## FAP31 – TPR-Repeat Flagellar Associated Protein 31___(1 of 11) PTHR19959 - KINESIN LIGHT CHAIN, Chlamydomonas reinhardtii

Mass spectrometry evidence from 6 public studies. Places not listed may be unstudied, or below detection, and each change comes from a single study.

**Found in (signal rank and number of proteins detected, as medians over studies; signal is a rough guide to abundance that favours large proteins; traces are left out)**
• cultured cells: rank 1500 of 2900 (4 studies, 990 to 1800)

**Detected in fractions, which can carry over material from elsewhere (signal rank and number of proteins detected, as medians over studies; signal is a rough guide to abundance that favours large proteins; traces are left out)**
• cilia: rank 72 of 940 (1 study)
• flagella, membrane and matrix: rank 76 of 560 (1 study)